AGPAT1 – 1-acyl-sn-glycerol-3-phosphate acyltransferase, Cavia porcellus [A0A286XGS7]

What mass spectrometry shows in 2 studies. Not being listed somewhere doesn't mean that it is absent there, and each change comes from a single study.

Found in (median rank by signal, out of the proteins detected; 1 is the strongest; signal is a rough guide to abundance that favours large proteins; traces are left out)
choroid [#2500 of 6700 (1 study)]
retina [#3200 of 6600 (1 study)]
sclera [#4100 of 6100 (1 study)]

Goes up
left ventricle free wall of guinea pig hearts | aortic constriction plus isoproterenol heart failure vs sham control | 1.5× (n=4)